# TG 14:0_18:3_22:6

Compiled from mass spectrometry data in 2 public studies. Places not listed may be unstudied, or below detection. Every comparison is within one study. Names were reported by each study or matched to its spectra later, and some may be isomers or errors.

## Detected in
* ear skin (Mus musculus) | 1 study
* liver (Mus musculus) | 1 study
* liver tumor (Mus musculus) | 1 study

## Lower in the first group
* Spade vs wild type at 8 weeks [ear skin of mice at 8 weeks of age]: 1.7× (n=4)
* Spade vs wild type at 10 weeks [ear skin of mice at 10 weeks of age]: 3.8× (n=3)